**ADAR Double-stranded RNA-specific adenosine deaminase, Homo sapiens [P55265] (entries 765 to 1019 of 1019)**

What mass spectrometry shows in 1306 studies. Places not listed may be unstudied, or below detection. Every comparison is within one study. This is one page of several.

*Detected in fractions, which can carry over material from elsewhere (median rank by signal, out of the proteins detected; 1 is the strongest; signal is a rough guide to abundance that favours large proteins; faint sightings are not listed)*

HCT116 cells, nucleoli  rank 170 of 970 (1 study)
coronary artery endothelial cells, nucleus  rank 200 of 1200 (1 study)
RPMI 8226 cells, cell surface  rank 320 of 2900 (2 studies, 260 to 380)
IMR-90 cells, insoluble fraction  rank 540 of 7300 (1 study)
H1299 cells, nuclear inclusions  rank 380 of 3300 (1 study)
retina, lysis buffer extract  rank 440 of 4400 (1 study)
HEK293T cells, microsomes  rank 530 of 6400 (1 study)
PNT2 cells, membranes  rank 370 of 3000 (1 study)
L363 cells, cell surface  rank 360 of 3000 (1 study)
AMO-1 cells, cell surface  rank 360 of 2600 (3 studies, 190 to 670)
ARH-77 cells, cell surface  rank 350 of 2500 (1 study)
REH cells, nucleus  rank 260 of 1400 (1 study)
iPSC-derived cortical neurons, insoluble fraction  rank 400 of 3200 (1 study)
MOLM-13 cells, mitochondria  rank 320 of 2100 (1 study)
U2OS cells, microtubule-enriched residue  rank 410 of 2800 (1 study)
U2OS cells, nucleus  rank 370 of 2300 (2 studies, 330 to 410)
keratinocytes, integrin adhesion complexes  rank 300 of 1500 (1 study)
HEK293 cells, nucleus  rank 280 of 1200 (1 study)
MDA-MB-231 cells, mitochondria  rank 390 of 2100 (1 study)
A549 cells, nucleus  rank 340 of 1500 (1 study)
RS4;11 cells, cell surface  rank 460 of 2600 (1 study)
HCT116 cells, membranes  rank 440 of 2400 (1 study)
fibroblasts, organelles  rank 780 of 6700 (1 study)
MDA-MB-231 cells, nucleus  rank 660 of 4600 (1 study)
T47D cells, mitochondria  rank 450 of 2100 (1 study)
fibroblasts, organelles (Homo sapiens with Murine respirovirus)  rank 820 of 6700 (1 study)
rhabdomyosarcoma cells, membranes  rank 680 of 4500 (1 study)
HEK293T cells, FUS droplets  rank 510 of 2400 (1 study)
EBV B lymphoblastoid cells, cell surface  rank 560 of 2700 (1 study)
MIA PaCa-2 cells, membranes  rank 520 of 2300 (1 study)
cerebral cortex, microvessels  rank 880 of 6100 (1 study)
engineered vascular tissue, ECM-enriched extract (guanidine)  rank 1000 of 7800 (1 study)
BEL-1 cells, cell surface  rank 550 of 2300 (1 study)
NCI-H358 cells in decellularized lung scaffold, extracellular matrix extract (Homo sapiens with Rattus norvegicus)  rank 620 of 3000 (1 study)
NCCIT cells, membranes  rank 680 of 3400 (1 study)
iPSC-derived cardiac fibroblast matrix, decellularized extracellular matrix  rank 900 of 5700 (1 study)
BLaER1 cells, chromatin  rank 830 of 4800 (1 study)
HEK293 cells, polysome fractions 9-10  rank 650 of 2900 (1 study)
HEK293 cells, polysome fractions 11-20  rank 580 of 2300 (1 study)
NCI-H358 tumoroids, extracellular matrix extract  rank 610 of 2500 (1 study)
HEK293F cells, sucrose cushion pellet  rank 550 of 2000 (1 study)
BEAS-2B cells, nucleus  rank 740 of 3600 (1 study)
metastatic melanoma tissue, extracellular vesicles  rank 960 of 6000 (1 study)
HBEC34-KT cells, culture medium  rank 880 of 5000 (1 study)
KOPN-8 cells, cell surface  rank 580 of 2100 (1 study)
SEM cells, cell surface  rank 630 of 2400 (1 study)
MM.1S cells, cell surface  rank 720 of 2900 (1 study)
glioblastoma cells, mitochondria-associated membranes  rank 1200 of 7500 (1 study)
PC-3 cells, extracellular vesicles  rank 820 of 3600 (1 study)
TOM-1 cells, cell surface  rank 670 of 2300 (1 study)
LNCaP cells, extracellular vesicles  rank 900 of 3800 (1 study)
fetal cortex cerebroids, soluble ECM fraction  rank 780 of 2800 (1 study)
BV-173 cells, cell surface  rank 750 of 2500 (1 study)
Huh7 cells, cytoplasm  rank 1200 of 5700 (1 study)
virions (Zaire ebolavirus with Homo sapiens)  rank 930 of 3300 (1 study)
lung cancer cell lines, culture medium  rank 1100 of 4100 (1 study)
HCT116 cells, cytoplasm  rank 940 of 3200 (1 study)
engineered vascular tissue, soluble extract  rank 1500 of 8100 (1 study)
cancer-associated fibroblasts, culture medium  rank 1100 of 4100 (1 study)
retinal pigment epithelium, mitochondria-enriched fraction  rank 1100 of 4100 (1 study)
colorectal cancer cell lines, culture medium  rank 1100 of 4100 (1 study)
pancreatic cancer cell lines, culture medium  rank 1200 of 4100 (1 study)
PC-3 cells, membranes  rank 1300 of 4600 (1 study)
Jurkat cells, extracellular vesicles  rank 1400 of 4600 (1 study)
LAPC-4 cells, extracellular vesicles  rank 1500 of 5600 (1 study)
LS1034 cells, culture medium  rank 1600 of 5700 (1 study)
NGP cells, plasma membrane  rank 1500 of 5500 (1 study)

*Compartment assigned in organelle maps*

nucleus  U2OS cells, NCI-H1975 cells, NCI-H2009 cells, NCI-H727 cells, Flp-In 293 cells, MRC-5 cells, liver, HEK293 cells, SGBS preadipocytes, iNeurons, CFBE41o- cells
nucleus, including nucleolus  HCC827 cells, MCF7 cells, NCI-H322 cells, U251 cells

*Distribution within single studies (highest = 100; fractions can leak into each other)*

HCC1187 cells 100, SK-BR-3 cells 97, HCC1954 cells 81, LCC2 cells 76, down to HCC1937 cells 56
HCC1599 cells 100, HCC2157 cells 73, MDA-MB-453 cells 64, BT-549 cells 60, down to HCC1937 cells 46
A-498 cells 100, ACHN cells 85, Caki-1 cells 76, ECRF24 cells 51, down to Caki-2 cells 47
RS4;11 cells cell surface 100, EBV B lymphoblastoid cells cell surface 82, KOPN-8 cells cell surface 68, SEM cells cell surface 68, down to SUP-B15 cells cell surface 25
PL-21 cells 100, PLB-985 cells 90, OCI-AML5 cells 86, SKM-1 cells 80, down to NB4 cells 43
TT cells 100, KYSE-270 cells 78, SU.86.86 cells 68, COR-L24 cells 34
embryonic stem cells 100, 2102Ep cells 76, foreskin fibroblasts 44
SK-BR-3 cells membranes 100, PNT2 cells membranes 50, Caco-2 cells membranes 9
induced pluripotent stem cells 100, iPSC-derived endothelial cells 29, HUVEC 28
fractions of trophectoderm stem cells: nanovesicles 100, whole 64
stromal vascular fraction 100, white adipose tissue 45, adipocytes 10
Panc 10.05 cells 100, MIA PaCa-2 cells 97, SW1990 cells 91, HPAC cells 73, down to PANC-1 cells 53
astrocytes 100, GIN8 cells 78, GIN31 cells 52, GIN28 cells 49
astrocytes membranes 100, GIN8 cells membranes 59, GIN28 cells membranes 47, GIN31 cells membranes 46
A2780 cells 100, OVSAHO cells 76, IGROV1 cells 72, KURAMOCHI cells 70, down to JHOC-5 cells 46
fractions of neural stem cells: nucleus 100, whole 32, cytosol 13
fractions of HEK293T cells: microsomes 100, SEC61b-positive ER membrane vesicles 44, whole 41

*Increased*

22Rv1 prostate cancer cells vs benign RWPE-1 cells, both in MEM — human 22Rv1 prostate cancer cells vs human RWPE-1 benign prostate epithelial cells — 1.9× (n=3)
IFNα (500 U/ml, 16 h) vs no IFNα, in V5-EGFP expressing cells — human A549 cells expressing doxycycline-induced V5-tagged proteins — 1.6× (n=3)
interferon alpha (500 U/mL, 16 h) vs untreated, in eGFP-expressing cells — human A549 cells with doxycycline-induced expression of a V5-tagged protein — 1.6× (n=3)
wild-type IFN-beta 10x vs mock — human A549 lung epithelial cells carrying an ISG15-promoter Renilla reporter (AIR cells) — 1.7× (n=3)
IFN-beta deltaS13 1x vs mock — human A549 lung epithelial cells carrying an ISG15-promoter Renilla reporter (AIR cells) — 1.6× (n=3)
IFN-beta deltaS13 10x vs mock — human A549 lung epithelial cells carrying an ISG15-promoter Renilla reporter (AIR cells) — 1.8× (n=3)
nsp15 K290A EndoU mutant vs wild-type SARS-CoV-2 (72 h) — human stem cell-derived lung alveolar type II epithelial cells — 1.6× (n=3)
Crohn's disease affected area vs control — ascending colon biopsies from pediatric patients — 1.9× (n=32)
triple-negative breast tumor vs matched adjacent non-tumor tissue — surgically resected breast tissue from patients with triple-negative breast cancer — 2.9× (n=9)
ancestral SARS-CoV-2 (3 days) vs UV-inactivated ancestral virus — human Calu-3 lung adenocarcinoma cells — 1.3× (n=3)
alpha variant SARS-CoV-2 (3 days) vs not infected — human Calu-3 lung adenocarcinoma cells — 1.3× (n=3)
ancestral SARS-CoV-2 (7 days) vs UV-inactivated ancestral virus — human Calu-3 lung adenocarcinoma cells — 1.4× (n=3)
ancestral SARS-CoV-2 (7 days) vs not infected — human Calu-3 lung adenocarcinoma cells — 1.4× (n=3)
alpha variant SARS-CoV-2 (7 days) vs not infected — human Calu-3 lung adenocarcinoma cells — 1.4× (n=3)
colon tumour vs non-tumour mucosa — extracellular vesicles isolated from the interstitium of human colon tissue — 3.2× (n=10)
colorectal cancer tumor vs adjacent normal tissue — colon tissue from colorectal cancer patients — 1.6× (n=45)
interferon gamma (600 ng/ml, 48 h) vs DMSO vehicle control — colorectal cancer patient-derived organoid cells expanded in culture — 1.6× (n=3)
active eosinophilic esophagitis vs controls without active disease — esophageal biopsies from people — 2× (n=15)
invasive carcinoma vs FOXJ1-negative epithelium — laser-microdissected epithelial cells from human fallopian tube lesions and high-grade serous carcinoma — 1.9× (n=6)
filaggrin shRNA knockdown vs scrambled shRNA control — human HaCaT keratinocyte cells transduced with lentiviral shRNA — 2× (n=4)
IFNα2a vs untreated, in USP18 knockout — human HAP1 cells — 2.3× (n=3)
YME1L siRNA vs control siRNA, in wild type — mitochondria isolated from human HEK293 cells — 1.6× (n=3)
cPDS vs untreated — human HEK293T cells — 1.5× (n=5)
HCMV infection (48 h) vs mock, in ZAP knockout cells — human HFF-1 foreskin fibroblasts — 1.6× (n=4)
25 µM mitragynine (24 h) vs DMSO vehicle — human HT-29 colorectal adenocarcinoma cells — 1.8× (n=5)
50 µM mitragynine (24 h) vs DMSO vehicle — human HT-29 colorectal adenocarcinoma cells — 2.1× (n=5)
poliovirus (3 h) vs mock — polysomes isolated from human Huh7 cells — 6.6× (n=3)
poliovirus (4 h) vs mock — polysomes isolated from human Huh7 cells — 8× (n=3)
iPSC 201B7 vs parental dermal fibroblasts — human induced pluripotent stem cells 201B7 vs human dermal fibroblasts HDF1388 in culture — 2.5× (n=3)
JC polyomavirus infection (day 28) vs mock infection — small extracellular vesicles from the supernatant of human iPSC-derived astrocytes — 5.5× (n=4)
hepatocellular carcinoma tumor vs adjacent non-tumor tissue — liver tissue from patients with hepatocellular carcinoma — 2.4× (n=124)
lymphocyte-rich hepatocellular carcinoma vs adjacent normal tissue — formalin-fixed paraffin-embedded liver tissue from patients with hepatocellular carcinoma — 2.9× (n=13)
day 15 of differentiation vs day 0, wild type — human LUHMES cells differentiated towards neurons in culture — 1.6× (n=3)
CL1-5 cell line vs CL1-0 cell line — membrane proteins from human lung adenocarcinoma cell lines — quantified only in CL1-5 (n=3)
M1 polarization (LPS + IFN-gamma) vs M2 polarization (IL-4 + IL-13) — in vitro polarized macrophages derived from blood monocytes of healthy donors — 1.6× (n=3)
500 nM brequinar (7 days) vs DMSO — human PaTu-8902 pancreatic cancer cells — 1.3× (n=3)
5 uM brequinar (24 h) vs DMSO — human PaTu-8988T pancreatic cancer cells — 1.4× (n=3)
signet ring carcinoma cells vs non-cancerous epithelial cells — laser-microdissected cells from formalin-fixed prostate tissue of a patient with signet ring cell carcinoma — 1.5× (n=3)
retinoic acid then retinoic acid plus TPA in 10% FBS for 6 days vs undifferentiated — human SH-SY5Y neuroblastoma cells — 1.7× (n=3)
periprosthetic joint infection vs non-infectious arthroplasty failure — sonicate fluid from arthroplasty components removed at revision surgery from people — 1.7× (n=24)
oxaliplatin vs untreated, both with OGT knockdown — human SW620 colorectal cancer cells — 2.3× (n=3)
SW620 vs SW480 cells — human SW620 colorectal adenocarcinoma cells vs human SW480 colorectal adenocarcinoma cells — 1.4× (n=3)
Pladienolide B (1.5 nM, 48 h) vs untreated — human SW620 colorectal adenocarcinoma cells — 1.3× (n=3)
interferon alpha (10 ng/mL, 16 h) vs untreated — human THP-1 monocytic cells — 1.3× (n=3)
40 nM bis-HTE-dd-cGAMP for 18 h vs untreated — human THP-1 monocytic cells — 1.6× (n=4)
heat-inactivated MVA (12 h) vs mock-infected (12 h) — PMA-differentiated human THP-1 macrophages — 1.3× (n=2)
TNF plus Smac mimetic plus IDN-6556 (3 h) vs untreated — culture supernatant of human U937 cells — 3.6× (n=4)
TNF plus Smac mimetic plus IDN-6556 (7 h) vs untreated — culture supernatant of human U937 cells — 14× (n=4)
IDN-6556 added to TNF plus Smac mimetic (7 h) — culture supernatant of human U937 cells — 5.1× (n=4)

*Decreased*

osteogenic induction for 14 days vs growth medium (day 0), mock control cells — human ASC/TERT1 adipose-derived mesenchymal stem cells carrying an empty vector — 1.6× (n=3)
prototypic OROV BeAn infection vs mock — brain organoids derived from human induced pluripotent stem cells — 1.8× (n=3)
novel reassortant OROV infection vs mock — brain organoids derived from human induced pluripotent stem cells — 1.6× (n=3)
TWS119 (7 µmol/L) vs DMSO — chronically stimulated human primary CD8+ T cells expanded in culture — 1.7× (n=3)
day 70 vs day 0 of differentiation — human cerebral organoids derived from stem cells — 1.3× (n=4)
day 120 vs day 0 of differentiation — human cerebral organoids derived from stem cells — 1.4× (n=4)
cortical organoids (IDMA medium) vs undifferentiated iPSCs — 10-week cortical organoids differentiated from human induced pluripotent stem cells vs human induced pluripotent stem cells (UCLiOO017-A-1 line) — 1.5× (n=3)
cortical organoids (BrainPhys medium) vs undifferentiated iPSCs — 10-week cortical organoids differentiated from human induced pluripotent stem cells vs human induced pluripotent stem cells (UCLiOO017-A-1 line) — 2.6× (n=3)
menadione vs untreated — human DU145 prostate cancer cells — 1.5× (n=4)
DAP5 shRNA knockdown vs non-targeting shRNA — human H9 embryonic stem cells grown on Matrigel after passage on mouse feeder fibroblasts — 1.6× (n=4)
Barrett's esophagus vs normal esophagus — esophageal biopsies from humans — 1.8× (n=5)
MG132 vs DMSO in cysteine-free medium — human HEK293T cells — 1.8× (n=4)
follistatin vs untreated — human embryonic stem cell-derived skeletal muscle myotubes (GENEA016 line) differentiated in culture — 1.6× (n=3)
Zika virus infection vs mock, in empty-vector control cells — human Huh7.5 hepatoma cells transduced with lentivirus — 1.9× (n=4)
day 7 vs day 0 of differentiation — human imBMEP-A immortalized bone marrow erythroid progenitor cells — 2.2× (n=8)
Inflachromene (5 days) vs untreated — proliferative early-passage human IMR90 lung fibroblasts — 1.5× (n=3)
Ngn2-induced neurons (18 days) vs hiPSCs — human hiPSC-derived Ngn2-induced neurons vs human hiPSCs — 1.7× (n=2)
day 1 vs day 0 of neuronal differentiation — H9 human embryonic stem cells differentiating into induced neurons by NGN2 induction — 1.3× (n=2)
day 2 vs day 0 of neuronal differentiation — H9 human embryonic stem cells differentiating into induced neurons by NGN2 induction — 1.7× (n=2)
day 4 vs day 0 of neuronal differentiation — H9 human embryonic stem cells differentiating into induced neurons by NGN2 induction — 1.7× (n=2)
day 6 vs day 0 of neuronal differentiation — H9 human embryonic stem cells differentiating into induced neurons by NGN2 induction — 1.8× (n=2); this study has 3 more such comparisons
day 40 neurons vs undifferentiated iPSCs — human iPSC-derived NGN2-induced glial-free excitatory neurons (igNeurons) differentiated from iPSCs — 2.4× (n=3)
day 14 of neuronal induction vs undifferentiated iPSCs — human iPSC-derived cells carrying doxycycline-inducible NGN2, cultured feeder-free — 1.6× (n=3)
day 60 vs day 5 of maturation, cTnC D65A mutant — human iPSC-derived cardiomyocytes — 4.4× (n=3)
iPSC-derived endothelial cells (day 21) vs undifferentiated iPSCs — human iPSC-derived endothelial cells vs human induced pluripotent stem cells — 2.9× (n=3)
day 14 of neuronal differentiation vs undifferentiated iPSCs — human KOLF2.1J iPSCs differentiated into neurons in culture — 1.5× (n=5)
day 21 of neuronal differentiation vs undifferentiated iPSCs — human KOLF2.1J iPSCs differentiated into neurons in culture — 1.5× (n=5)
day 28 of neuronal differentiation vs undifferentiated iPSCs — human KOLF2.1J iPSCs differentiated into neurons in culture — 1.8× (n=5)
apical-out suspension culture vs Matrigel culture, both in differentiation medium for 6 days — human jejunal enteroids derived from adult stem cells — 1.6× (n=4)
heat shock (0 h recovery) vs mock shock — NP-40-soluble proteins of human K562 cells — 1.3× (n=3)
heat shock (1 h recovery) vs mock shock — NP-40-soluble proteins of human K562 cells — 1.3× (n=3)
heat shock (3 h recovery) vs mock shock — NP-40-soluble proteins of human K562 cells — 1.4× (n=3)
MYLIP knockdown vs non-targeting control — lysosomes isolated by Lyso-IP from human K562 CRISPRi cells (total lysosomal extract) — 1.4× (n=3)
ATP6V1E1 knockdown vs non-targeting control — lysosomes isolated by Lyso-IP from human K562 CRISPRi cells (total lysosomal extract) — 1.6× (n=3)
differentiation day 3 (72 h) vs proliferating myoblasts (day -1) — immortalized human KM155C25 skeletal muscle satellite cells — 1.4× (n=3)
differentiation day 4 (96 h) vs proliferating myoblasts (day -1) — immortalized human KM155C25 skeletal muscle satellite cells — 1.5× (n=3)
FGF2 (24 h) vs control — human MCF-7 breast cancer cells — 1.7× (n=3)
long-term estrogen-deprived (LTED) vs parental, both serum-starved and unstimulated — human MCF7 breast cancer cells — 2× (n=3)
long-term estrogen-deprived (LTED) cells in their own estrogen-free medium vs parental cells in normal medium — human MCF7 breast cancer cells — 1.6× (n=3)
MDA-MB-231 triple-negative breast cancer cells vs non-tumorigenic MCF-10A cells — human MDA-MB-231 breast cancer cells vs human MCF-10A breast epithelial cells — 2× (n=9)
CPYPP (10 µM, 24 h) vs untreated — human MDA-MB-435 cells — 1.9× (n=2)
formalin-fixed paraffin-embedded vs fresh frozen preservation — WHO grade I meningioma tumour tissue from patients — 2.4× (n=8)
M2c (M-CSF, then IL-10) vs M1 (GM-CSF, then LPS and IFN-γ) — primary human monocyte-derived macrophages differentiated in vitro from blood CD14+ monocytes — 3.6× (n=4)
IGF1 supplementation vs none, day 5 of differentiation — primary human myotubes differentiated in culture from skeletal muscle myoblasts in serum-free medium — 1.7× (n=4)
IGF1 supplementation vs none, day 9 of differentiation — primary human myotubes differentiated in culture from skeletal muscle myoblasts in serum-free medium — 1.8× (n=4)
day 10 vs day 1 of differentiation, without IGF1 — primary human myotubes differentiated in culture from skeletal muscle myoblasts in serum-free medium — 1.6× (n=4)
day 10 vs day 1 of differentiation, with IGF1 — primary human myotubes differentiated in culture from skeletal muscle myoblasts in serum-free medium — 2× (n=4)
STAU1 knockdown vs control — human RD embryonal rhabdomyosarcoma cells — 1.5× (n=3)

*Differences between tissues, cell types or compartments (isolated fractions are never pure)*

embryonal carcinoma cells vs foreskin fibroblasts — Homo sapiens — 1.8× higher (n=3)
primary adipocytes vs stromal vascular fraction — Homo sapiens — 8.4× lower (n=7)
immune-enriched vs tumor-enriched cellular neighborhood — archival FFPE triple-negative breast cancer tissue, laser-microdissected cellular neighborhoods — 1.9× lower (n=4)
nucleus vs cytosol, resting cells — Homo sapiens CD4+ T cells — 8.1× higher (n=3)
isolated cerebral vessels vs bulk cortical tissue — cortical brain tissue of healthy adult humans — 5.8× higher (n=4)
nucleus vs cytoplasm in mock-infected cells — Homo sapiens cultured cells — 290× higher (n=4)
embryonic stem cells vs foreskin fibroblasts — Homo sapiens — 2.3× higher (n=3)
epithelium overlying fibroblastic foci vs IPF alveoli — laser-capture microdissected formalin-fixed lung tissue from humans — 2.4× higher (n=11)
fibroblasts vs embryonic stem cells — Homo sapiens — 1.9× lower (n=3)
fibroblasts vs iPSCs — Homo sapiens — 1.7× lower (n=3)
foreskin fibroblasts vs H9 embryonic stem cells — Homo sapiens — 1.6× lower (n=3)
foreskin fibroblasts vs HS980 embryonic stem cells — Homo sapiens — 1.5× lower (n=3)
nuclear vs cytoplasmic fraction, mock-infected — Homo sapiens foreskin fibroblasts — 67× higher (n=3)
yellow vs red HAVOC partition — FFPE IDH-wild-type glioblastoma tissue sections — 1.5× lower (n=3)
nuclear fraction vs cytoplasmic fraction — Homo sapiens HEK293F cells — 22× higher (n=4)
microsomes vs cell lysate — human HEK293T cells expressing cleavable epitope-tagged SEC61b — 2.4× higher (n=3)
HT-29 cells vs iPSCs — Homo sapiens — 1.5× lower (n=3)
HUVECs vs iPSCs — Homo sapiens — 3× lower (n=3)
neurites vs somata, wild-type ZNF804A — Homo sapiens iPSC-derived cortical neurons — 3.1× lower (n=5)
100,000 g pellet vs 10,000 g pellet — extracellular vesicles from conditioned medium of human Jurkat cells — 1.5× lower (n=3)
nucleus vs whole cell input — human neural stem cells — 2.8× higher (n=4)
nucleus vs cytosol — human neural stem cells — 7.4× higher (n=4)
stroma vs tumor epithelium — Homo sapiens — 4.7× lower (n=15)
whole adipose tissue vs stromal vascular fraction — Homo sapiens — 2× lower (n=7)

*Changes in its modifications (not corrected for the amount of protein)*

K495 GlyGly(K) remnant of ubiquitin and ISG15 conjugation (P55265): ISG15 knockdown vs control — lipid droplets isolated from oleic acid-treated, Mycobacterium tuberculosis-infected human THP-1 macrophages — 2.4× lower (n=3)
S599 phosphorylation (P55265): HBSS starvation (1 h) vs fed DMEM — human A549 cells — 3.4× higher (n=6)
S599 phosphorylation (P55265): Salmonella infection (30 min) vs uninfected — human HCT116 cells — 1.8× higher (n=3)
S614 phosphorylation (P55265): 30 min anti-IgM stimulation vs unstimulated, both with DMSO solvent — human BL-2 Burkitt lymphoma cells — 1.6× higher (n=2)
S614 phosphorylation (P55265): 10% serum (10 min) vs untreated — human HepG2 cells — 2.4× higher (n=4)
S629 phosphorylation (P55265): HBSS starvation (1 h) vs fed DMEM — human A549 cells — 2× higher (n=6)
S823 phosphorylation (P55265): LB-100 (4 µM, 12 h) vs untreated — human SW-480 colorectal adenocarcinoma cells — 1.6× lower (n=4)
S825 phosphorylation (P55265): 10% serum (10 min) vs untreated — human cardiac myocytes (HCM) in culture — 7.2× lower (n=4)
S825 phosphorylation (P55265): 10% serum (10 min) vs untreated — human HaCaT cells — 1.6× lower (n=4)
S825 phosphorylation (P55265): MRTX1257 (24 h) vs DMSO — human MIA PaCa-2 pancreatic cancer cells — 2.1× lower (n=4)
S825 phosphorylation (P55265): 10% serum (10 min) vs untreated — human ML-1 cells — 3.4× lower (n=4)
S825 phosphorylation (P55265): USP7 inhibitor (2 h) vs untreated — human retinal pigment epithelial cells — 1.3× lower (n=3)
S825 phosphorylation (P55265): okadaic acid vs untreated — human retinal pigment epithelial cells — 1.4× lower (n=3)
S825 phosphorylation (P55265): 4 days vs 0 min of differentiation — human pluripotent stem cells differentiating into cerebral organoids — 1.5× lower (n=4)
S825 phosphorylation (P55265): 8 days vs 0 min of differentiation — human pluripotent stem cells differentiating into cerebral organoids — 1.7× lower (n=4)
T191 phosphorylation (P55265): 30 min anti-IgM stimulation vs unstimulated, both with DMSO solvent — human BL-2 Burkitt lymphoma cells — 1.5× lower (n=2)
T601 phosphorylation (P55265): HBSS starvation (1 h) vs fed DMEM — human A549 cells — 2.1× higher (n=6)
T601 phosphorylation (P55265): 30 min anti-IgM stimulation vs unstimulated, both with DMSO solvent — human BL-2 Burkitt lymphoma cells — 4.8× higher (n=2)
T601 phosphorylation (P55265): 10% serum (10 min) vs untreated — human BT-474 cells — 2.8× higher (n=4)
T601 phosphorylation (P55265): 10% serum (10 min) vs untreated — human cardiac myocytes (HCM) in culture — 4.3× higher (n=4)
T601 phosphorylation (P55265): bFGF (50 ng/ml, 5 min) vs PBS, both with Prostetin pretreatment — human D425 medulloblastoma cells — 1.4× higher (n=3)
T601 phosphorylation (P55265): 10% serum (10 min) vs untreated — human DLD-1 cells — 3.9× higher (n=4)
T601 phosphorylation (P55265): 10% serum (10 min) vs untreated — human HaCaT cells — 2.5× higher (n=4)
T601 phosphorylation (P55265): Salmonella infection (30 min) vs uninfected — human HCT116 cells — 1.6× higher (n=3)
T601 phosphorylation (P55265): Salmonella infection for 2 h vs 30 min — human HCT116 cells — 1.7× lower (n=3)
T601 phosphorylation (P55265): activation for 15 min vs unstimulated — human Jurkat T cells — 6.1× higher (n=3)
T601 phosphorylation (P55265): activation for 6 h vs unstimulated — human Jurkat T cells — 3× higher (n=3)
T601 phosphorylation (P55265): activation for 18 h vs unstimulated — human Jurkat T cells — 2.6× higher (n=3)
T601 phosphorylation (P55265): 10% serum (10 min) vs untreated — human MIA PaCa-2 cells — 1.6× higher (n=4)
T601 phosphorylation (P55265): 10% serum (10 min) vs untreated — human ML-1 cells — 2.4× higher (n=4)
T601 phosphorylation (P55265): vvDD-IL2 vaccinia virus infection vs mock — human PANC-1 pancreatic carcinoma cells — 1.5× higher (n=4)
T601 phosphorylation (P55265): GLP-1 (100 nM) vs buffer with 10 mM glucose — human pancreatic islets from an organ donor — 2× lower (n=4)
T601 phosphorylation (P55265): USP7 inhibitor (2 h) vs untreated — human retinal pigment epithelial cells — 2× higher (n=3)
T601 phosphorylation (P55265): USP7 inhibitor (4 h) vs untreated — human retinal pigment epithelial cells — 2.1× higher (n=2)
T601 phosphorylation (P55265): okadaic acid vs untreated — human retinal pigment epithelial cells — 2.1× higher (n=3)
T601 phosphorylation (P55265): DYRK1B-SFB overexpression (doxycycline, 36 h) vs DYRK1B control line — human RPE1 epithelial cells — 1.9× higher (n=2)
T601 phosphorylation (P55265): DYRK1A(WT)-SFB overexpression vs parental — human RPE-1 retinal pigment epithelial cells — 1.7× higher (n=4)
T601 phosphorylation (P55265): kinase-dead DYRK1A(K188R)-SFB vs wild-type DYRK1A-SFB overexpression — human RPE-1 retinal pigment epithelial cells — 1.3× lower (n=4)
T601 phosphorylation (P55265): SCF (8 min) vs untreated — human skin-derived mast cells cultured from skin — quantified only in SCF 8 min (n=3)
T601 phosphorylation (P55265): lipid-tethered Siglec-9 glycopolypeptide vs vehicle, both with LPS for 5 min — CMAS knockout THP-1 macrophages stimulated with LPS — 2.3× higher (n=3)
T601 phosphorylation (P55265): trametinib (1 µM, 2 h) vs DMSO — human WM239a melanoma cells stably expressing BRAF V600E — 4.2× lower (n=4)
T603 phosphorylation (P55265): HBSS starvation (1 h) vs fed DMEM — human A549 cells — 3.6× higher (n=6)
T603 phosphorylation (P55265): 30 min anti-IgM stimulation vs unstimulated, both with DMSO solvent — human BL-2 Burkitt lymphoma cells — 1.7× higher (n=2)
T603 phosphorylation (P55265): Salmonella infection (30 min) vs uninfected — human HCT116 cells — 1.8× higher (n=3)
T603 phosphorylation (P55265): DYRK1B-SFB overexpression (doxycycline, 36 h) vs DYRK1B control line — human RPE1 epithelial cells — 3.8× higher (n=2)
T805 phosphorylation (P55265): 30 min anti-IgM stimulation vs unstimulated, both with DMSO solvent — human BL-2 Burkitt lymphoma cells — 2.6× lower (n=2)
T808 phosphorylation (P55265): 30 min anti-IgM stimulation vs unstimulated, both with DMSO solvent — human BL-2 Burkitt lymphoma cells — 3.3× lower (n=2)
T808 phosphorylation (P55265): LB-100 (4 µM, 12 h) vs untreated — human SW-480 colorectal adenocarcinoma cells — 2.4× higher (n=4)